Title: Cell division cycle associated 2 (Cdca2) in Rattus norvegicus

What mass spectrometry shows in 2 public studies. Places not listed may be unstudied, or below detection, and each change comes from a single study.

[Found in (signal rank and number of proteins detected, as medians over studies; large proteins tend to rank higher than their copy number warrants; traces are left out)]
• heart primordium — #3100 of 7200 (1 study)
• primitive heart tube — #4700 of 7100 (1 study)

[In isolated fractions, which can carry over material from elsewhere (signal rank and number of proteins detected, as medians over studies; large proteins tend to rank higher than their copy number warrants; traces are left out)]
• INS-1E cells, nucleus — #2200 of 9300 (1 study)

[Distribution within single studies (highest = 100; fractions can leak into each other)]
• fractions of INS-1E cells: nucleus 100, whole 5, membranes 5

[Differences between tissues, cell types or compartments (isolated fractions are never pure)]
• Rattus norvegicus INS-1E cells; nucleus vs total lysate: 18x higher (n=3)